MRPS12 (Small ribosomal subunit protein uS12m) in Homo sapiens [O15235] (entries 1 to 235 of 471)

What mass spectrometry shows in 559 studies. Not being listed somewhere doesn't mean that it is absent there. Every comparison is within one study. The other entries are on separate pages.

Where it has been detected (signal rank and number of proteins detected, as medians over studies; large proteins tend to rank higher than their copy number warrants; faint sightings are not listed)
* iPSC-derived dopaminergic neurons	rank 1000 of 8800 (1 study)
* differentiated neural progenitor cells	rank 1100 of 5900 (1 study)
* Merkel cell carcinoma xenograft tumor (Homo sapiens with Mus musculus)	rank 1400 of 11000 (1 study)
* interventricular septum	rank 1100 of 5400 (1 study)
* cultured adipocytes	rank 1300 of 6000 (1 study)
* Flp-In T-REx 293 cells	rank 1600 of 8300 (1 study)
* SU.86.86 cells	rank 1600 of 7900 (1 study)
* HSC-6 cells	rank 1000 of 3200 (1 study)
* induced hepatocytes	rank 1400 of 5900 (1 study)
* H1299 cells	rank 1600 of 7300 (3 studies, 1500 to 1800)
* EBC-1 cells	rank 1600 of 7100 (1 study)
* OV231 cells	rank 1700 of 7200 (1 study)
* heart	rank 1300 of 4200 (1 study)
* microglia	rank 1800 of 7200 (1 study)
* BE(2)-C cells	rank 1800 of 7400 (1 study)
* SCC-25 cells	rank 1200 of 3300 (1 study)
* SEM cells	rank 1900 of 8100 (1 study)
* PEO1 cells	rank 1700 of 6300 (1 study)
* KM12C cells	rank 1800 of 6800 (1 study)
* KYSE-270 cells	rank 2100 of 8300 (1 study)
* iPSC-derived cardiomyocytes	rank 1800 of 6100 (4 studies, 1500 to 2300)
* prostate tumor orthograft (Homo sapiens with Mus musculus)	rank 1200 of 3000 (1 study)
* AMO-1 cells	rank 1200 of 2600 (1 study)
* T2 cells	rank 1600 of 4700 (1 study)
* valve interstitial cells	rank 2100 of 7600 (1 study)
* adrenal gland	rank 2000 of 6300 (1 study)
* KM12SM cells	rank 2100 of 6700 (1 study)
* gastric cancer cell lines	rank 2300 of 7500 (1 study)
* DAOY cells	rank 2200 of 7000 (1 study)
* Panc-1 cells	rank 2100 of 6600 (5 studies, 1300 to 3900)
* MEG-01 cells	rank 2300 of 7300 (2 studies, 2200 to 2300)
* iPSC-derived astrocytes	rank 2200 of 6800 (3 studies, 2000 to 3800)
* KCNR cells	rank 2500 of 8700 (1 study)
* IMR-90 cells	rank 2400 of 7500 (1 study)
* SW1463 cells	rank 2600 of 8600 (1 study)
* induced neurons	rank 2400 of 7600 (3 studies, 2300 to 4200)
* BEAS-2B cells	rank 2100 of 5100 (2 studies, 1100 to 3000)
* A549-ACE2 cells (Homo sapiens with Severe acute respiratory syndrome-related coronavirus)	rank 2200 of 5700 (1 study)
* patient-derived glioblastoma cells	rank 1800 of 4100 (1 study)
* A431 cells	rank 2600 of 7900 (3 studies, 1800 to 3100)
* MCF-7 cells	rank 2300 of 6400 (17 studies, middle half 1900 to 3100)
* BLM cells	rank 2600 of 7700 (1 study)
* SK-MEL-147 cells	rank 2600 of 8000 (1 study)
* HMEC-1 cells	rank 1700 of 3300 (1 study)
* OVCAR-3 cells	rank 2800 of 8700 (2 studies, 2300 to 3200)
* H460 cells	rank 2400 of 6500 (1 study)
* HEK293 cells	rank 2500 of 6900 (35 studies, middle half 2000 to 3300)
* CuFi-5 cells	rank 1800 of 3700 (1 study)
* 293T cells	rank 2600 of 7600 (1 study)
* LUHMES cells	rank 2100 of 4700 (2 studies, 1900 to 2200)
* MOLM-13 cells	rank 2500 of 6600 (2 studies, 1700 to 3200)
* mobilized peripheral blood CD34+ cells	rank 2800 of 8300 (1 study)
* Ramos cells	rank 2500 of 6600 (3 studies, 2300 to 3500)
* HaCaT cells (Homo sapiens with Human alphaherpesvirus 1)	rank 2300 of 5800 (1 study)
* bone marrow plasma cells	rank 2200 of 4900 (2 studies, 1600 to 2700)
* ERα-CALUX cells	rank 2100 of 4700 (1 study)
* Huh7 cells (Homo sapiens with MERS coronavirus)	rank 2500 of 6900 (1 study)
* cardiac organoids	rank 1800 of 3400 (1 study)
* cardiac microtissue	rank 1800 of 3300 (1 study)
* lymphoma cell lines	rank 3000 of 9100 (1 study)
* SNU-C5 cells (Homo sapiens with Escherichia coli)	rank 3000 of 9100 (1 study)
* 293T cells (Homo sapiens with Severe acute respiratory syndrome coronavirus 2)	rank 2800 of 7600 (1 study)
* LS1034 cells	rank 2800 of 7900 (1 study)
* SNU-C5 cells	rank 2800 of 8000 (1 study)
* induced pluripotent stem cells	rank 2800 of 7800 (9 studies, middle half 2600 to 3700)
* leukemic stem/progenitor cells	rank 2800 of 7800 (1 study)
* H441 cells	rank 2800 of 7600 (3 studies, 1800 to 3300)
* SK-MEL-28 cells	rank 3300 of 11000 (1 study)
* RH36 cells	rank 2100 of 4300 (1 study)
* HUVEC-CS cells	rank 2500 of 5900 (1 study)
* HD-MB03 cells	rank 2100 of 4300 (2 studies, 2100 to 2200)
* TT cells	rank 2900 of 8100 (1 study)
* RD cells	rank 2900 of 7700 (2 studies, 2000 to 3700)
* SW620 cells	rank 2700 of 6800 (3 studies, 1300 to 5200)
* lung endothelial cells	rank 3100 of 8500 (1 study)
* pancreatic cancer cells	rank 2600 of 6300 (3 studies, 2300 to 4000)
* MCF10A cells	rank 2800 of 7200 (3 studies, 2200 to 2900)
* rectal cancer	rank 2100 of 4000 (1 study)
* HepG2 cells	rank 2800 of 7200 (15 studies, middle half 2300 to 3100)
* SK-MEL-2 cells	rank 2700 of 6600 (1 study)
* SUM159PT cells	rank 2700 of 6400 (3 studies, 2600 to 4000)
* SK-N-BE(2) cells	rank 2700 of 6600 (2 studies, 2000 to 3500)
* kidney cortex	rank 2700 of 6200 (1 study)
* low-grade serous ovarian carcinoma cell lines	rank 2500 of 5500 (1 study)
* Ishikawa cells	rank 2800 of 6800 (1 study)
* SH-SY5Y cells	rank 3200 of 8600 (8 studies, middle half 2900 to 3400)
* NCI-H2030 cells	rank 2600 of 5600 (2 studies, 2200 to 2900)
* A549 cells	rank 2800 of 6500 (19 studies, middle half 2200 to 3400)
* HL-60 cells	rank 2500 of 5500 (4 studies, 1900 to 3000)
* kidney endothelial cells	rank 3200 of 8500 (1 study)
* MFM223 and MDA-MB-231 cells	rank 2900 of 6900 (1 study)
* brain endothelial cells	rank 3200 of 8500 (1 study)
* breast tumor	rank 2600 of 5700 (2 studies, 950 to 4300)
* trophectoderm-like cells	rank 3200 of 8600 (1 study)
* K562 cells	rank 2900 of 6900 (17 studies, middle half 2400 to 3300)
* Huh7 cells (Homo sapiens with Severe acute respiratory syndrome coronavirus 2)	rank 2700 of 5900 (2 studies, 2600 to 2700)
* proximal tubular epithelial cells	rank 2800 of 6400 (1 study)
* T-ALL cells	rank 3000 of 7500 (1 study)
* colon goblet cells	rank 2900 of 6800 (1 study)
* MV4-11 cells	rank 2900 of 6700 (4 studies, 1700 to 3900)
* A549 cells (Homo sapiens with Influenza A virus)	rank 3200 of 8600 (3 studies, 2500 to 3500)
* jejunal enterocytes	rank 2800 of 6200 (1 study)
* N/TERT-1 keratinocytes	rank 2900 of 6900 (1 study)
* WM239A cells	rank 3000 of 7200 (1 study)
* breast	rank 2700 of 5900 (1 study)
* HEK293T cells	rank 2800 of 6000 (30 studies, middle half 2300 to 3100)
* jejunal enteroids	rank 2900 of 6700 (1 study)
* A549-ACE2 cells	rank 2700 of 5700 (3 studies, 2300 to 2900)
* TIG-3 cells	rank 3000 of 6700 (1 study)
* pancreatic neuroendocrine neoplasm	rank 3100 of 7000 (1 study)
* NCI-H292 cells	rank 2800 of 6000 (1 study)
* RPE1 cells	rank 2600 of 5100 (2 studies, 2500 to 2700)
* iPSC-derived midbrain dopaminergic neurons	rank 3000 of 6800 (2 studies, 1900 to 4200)
* intracellular in epithelial cells (Pseudomonas aeruginosa with Homo sapiens)	rank 2400 of 4200 (1 study)
* aortic endothelial cells	rank 3400 of 8600 (1 study)
* keratinocytes	rank 2300 of 4000 (3 studies, 1100 to 2600)
* RCC4 cells	rank 3000 of 6300 (1 study)
* colorectal cancer organoids	rank 3000 of 6400 (1 study)
* endothelial colony forming cells	rank 3400 of 8300 (1 study)
* OV81.2 cells	rank 3200 of 7200 (1 study)
* LX-2 cells	rank 3200 of 7300 (2 studies, 2100 to 4300)
* KM12 cells	rank 2800 of 5500 (2 studies, 2000 to 3600)
* iPSC-derived myoblasts	rank 2800 of 5700 (1 study)
* SW480 cells	rank 3100 of 6900 (7 studies, 1900 to 5400)
* embryonic stem cells	rank 3600 of 9300 (2 studies, 3000 to 4200)
* 1BR3-hTERT cells	rank 3200 of 7400 (1 study)
* right atrium	rank 2700 of 5200 (2 studies, 2700 to 2800)
* LP-1 cells	rank 3400 of 8100 (1 study)
* HCT116 cells	rank 2900 of 6000 (21 studies, middle half 2600 to 3200)
* HT-1080 cells	rank 3100 of 6600 (4 studies, 1300 to 4700)
* A549-ACE2 cells (Homo sapiens with Severe acute respiratory syndrome coronavirus 2)	rank 2900 of 5700 (3 studies, 1900 to 2900)
* cancer cell lines	rank 3300 of 7300 (1 study)
* pheochromocytoma cells	rank 2300 of 3600 (1 study)
* NALM-6 cells	rank 3500 of 8100 (1 study)
* skin fibroblasts	rank 3300 of 7300 (2 studies, 3100 to 3400)
* Huh7 cells	rank 3300 of 7500 (8 studies, middle half 2500 to 4700)
* MM.1S cells	rank 3000 of 6100 (6 studies, 1600 to 3600)
* THP-1 cells (Homo sapiens with Semliki Forest virus)	rank 2700 of 4900 (1 study)
* RPMI-8226 cells	rank 3000 of 6200 (2 studies, 2800 to 3300)
* pluripotent stem cells	rank 2900 of 5600 (1 study)
* urothelial cells	rank 3400 of 7500 (1 study)
* lung adenocarcinoma cells	rank 3300 of 7100 (2 studies, 1500 to 5100)
* colorectal tumor	rank 3500 of 8000 (2 studies, 3100 to 3900)
* liver spheroids	rank 3000 of 5900 (1 study)
* colon organoids	rank 3400 of 7500 (1 study)
* liver endothelial cells	rank 3600 of 8400 (1 study)
* colon	rank 2900 of 5600 (2 studies, 2700 to 3200)
* RC-K8 cells	rank 3500 of 7800 (1 study)
* pericytes	rank 3100 of 6500 (1 study)
* HT-29 cells	rank 3600 of 8300 (4 studies, 1800 to 4000)
* U1 cells (Homo sapiens with Human immunodeficiency virus 1)	rank 3200 of 6400 (1 study)
* CD4+ T cells	rank 3400 of 7700 (1 study)
* skin organoid epidermis	rank 3300 of 7100 (1 study)
* head and neck squamous cell carcinoma tumor	rank 3800 of 9200 (1 study)
* BT-474 cells	rank 3500 of 8000 (2 studies, 3500 to 3600)
* mesenchymal stem cells	rank 3300 of 6900 (2 studies, 3200 to 3300)
* Jurkat cells	rank 3300 of 7100 (8 studies, middle half 2700 to 4000)
* umbilical vein endothelial cells	rank 3000 of 5900 (2 studies, 2800 to 3300)
* THP-1 macrophages	rank 3000 of 5600 (2 studies, 2800 to 3100)
* HAP1 cells	rank 3400 of 7100 (9 studies, middle half 3100 to 3900)
* HFFF2 cells	rank 3300 of 6700 (1 study)
* hepatic progenitor cells	rank 2300 of 3400 (1 study)
* cardiac endothelial cells	rank 3700 of 8400 (1 study)
* N/TERT keratinocytes	rank 2700 of 4700 (1 study)
* MDA-MB-468 cells	rank 3700 of 8800 (2 studies, 3600 to 3900)
* urothelial cells (Homo sapiens with BK polyomavirus)	rank 3500 of 7500 (1 study)
* hESC-derived organoids	rank 3400 of 7200 (1 study)
* QBI-293 cells	rank 3400 of 7000 (1 study)
* iPSC-derived neurons	rank 3500 of 7500 (2 studies, 2600 to 4400)
* T-REx-293 cells	rank 3800 of 8900 (1 study)
* ovarian carcinoma	rank 2700 of 4400 (1 study)
* MD55A3 cells	rank 3600 of 7700 (1 study)
* HSMM-C3 cells	rank 2600 of 4100 (1 study)
* VL-17A cells	rank 3200 of 6100 (1 study)
* iPSC-derived midbrain progenitor cells	rank 3400 of 6700 (1 study)
* bronchial epithelial cells	rank 3000 of 5500 (1 study)
* LNCaP cells	rank 3300 of 6400 (4 studies, 2600 to 3800)
* PLB-985 cells	rank 3200 of 5900 (1 study)
* Kasumi-1 cells	rank 3000 of 5200 (2 studies, 2200 to 3800)
* SK-N-BE(2)-C cells	rank 2800 of 4700 (1 study)
* HPNE cells	rank 2900 of 4900 (1 study)
* AGS cells	rank 3000 of 5300 (3 studies, 3000 to 4700)
* MRC-5 cells	rank 3200 of 5900 (1 study)
* U937 cells	rank 3300 of 6400 (3 studies, 2600 to 4300)
* 1321N1 cells	rank 4300 of 11000 (1 study)
* CD4+ CAR-T cells	rank 3000 of 5100 (1 study)
* HFFF2 cells (Homo sapiens with Human betaherpesvirus 5)	rank 3500 of 6800 (1 study)
* A549 cells (Homo sapiens with Human adenovirus C serotype 5)	rank 3100 of 5600 (1 study)
* pericytes (Homo sapiens with Severe acute respiratory syndrome coronavirus 2)	rank 3400 of 6500 (1 study)
* renal proximal tubular epithelial cells	rank 3700 of 7500 (1 study)
* T24 cells	rank 3700 of 7700 (2 studies, 3600 to 3800)
* peripheral blood mononuclear cells	rank 3500 of 6600 (1 study)
* U2OS cells	rank 3600 of 7000 (8 studies, middle half 2400 to 4000)
* tumor pericytes	rank 3200 of 5600 (1 study)
* blood outgrowth endothelial cells	rank 3900 of 8300 (1 study)
* Huh7 cells (Homo sapiens with SARS coronavirus)	rank 3400 of 6500 (1 study)
* MRC-5 cells (Homo sapiens with Simian adenovirus Y25 with Severe acute respiratory syndrome coronavirus 2)	rank 3300 of 5900 (1 study)
* bronchial epithelial cells (Homo sapiens with Severe acute respiratory syndrome coronavirus 2)	rank 3100 of 5400 (1 study)
* NCI-H1975 cells	rank 3800 of 7900 (1 study)
* GAMG cells	rank 3700 of 7400 (1 study)
* bronchial epithelial cells (Homo sapiens with Severe acute respiratory syndrome-related coronavirus)	rank 3100 of 5400 (1 study)
* fibroblasts	rank 3600 of 7200 (2 studies, 3000 to 4200)
* pericytes (Homo sapiens with Human immunodeficiency virus 1 with Severe acute respiratory syndrome coronavirus 2)	rank 3400 of 6500 (1 study)
* iPSC-derived macrophages	rank 3600 of 7200 (2 studies, 3300 to 4000)
* PC-3 cells	rank 3700 of 7500 (4 studies, 1400 to 4300)
* prostate cancer cells	rank 4000 of 8400 (2 studies, 3500 to 4400)
* OCI-AML2 cells	rank 3100 of 5200 (2 studies, 2400 to 3900)
* Capan-2 cells	rank 3000 of 4900 (1 study)
* bladder cancer cell lines	rank 3000 of 4900 (1 study)
* BeWo b30 cells	rank 2700 of 4000 (1 study)
* renal proximal tubular epithelial cells (Homo sapiens with BK polyomavirus)	rank 3800 of 7500 (1 study)
* HaCaT cells	rank 4000 of 8400 (3 studies, 2300 to 4500)
* left ventricle	rank 3400 of 6200 (3 studies, 3400 to 4000)
* 22Rv1 cells	rank 3600 of 6700 (3 studies, 3400 to 4400)
* tumor	rank 3500 of 6200 (1 study)
* HMC3 cells	rank 3900 of 8100 (2 studies, 3100 to 4800)
* fibroblasts (Homo sapiens with Human betaherpesvirus 5)	rank 3600 of 6900 (1 study)
* colon cancer cells	rank 3400 of 6100 (1 study)
* monocyte-derived macrophages	rank 3500 of 6300 (2 studies, 3300 to 3600)
* peripheral blood AML blasts	rank 3300 of 5500 (1 study)
* JeKo-1 cells	rank 3300 of 5500 (1 study)
* occipital artery	rank 2900 of 4200 (1 study)
* thoracic aorta	rank 3700 of 6800 (1 study)
* T cells	rank 3100 of 4800 (2 studies, 2700 to 3400)
* DU145 cells	rank 3500 of 6000 (1 study)
* Calu-3 cells (Homo sapiens with Severe acute respiratory syndrome coronavirus 2)	rank 3800 of 7400 (3 studies, 3400 to 5200)
* PSN1 cells	rank 4200 of 8900 (1 study)
* MDA-MB-231 cells	rank 3500 of 6200 (13 studies, middle half 2600 to 4200)
* RKO cells	rank 3800 of 7200 (2 studies, 3200 to 4400)
* Calu-3 cells	rank 3800 of 7400 (2 studies, 2800 to 4900)
* iPSC-derived astrocytes (Homo sapiens with JC polyomavirus)	rank 3900 of 7600 (1 study)
* CD8+ CAR-T cells	rank 3600 of 6400 (1 study)
* LNCaP AI cells	rank 3700 of 6700 (1 study)
* neural progenitor cells	rank 3900 of 7500 (2 studies, 3000 to 4700)
* intestinal organoid monolayers (Homo sapiens with microbial community)	rank 3600 of 6300 (1 study)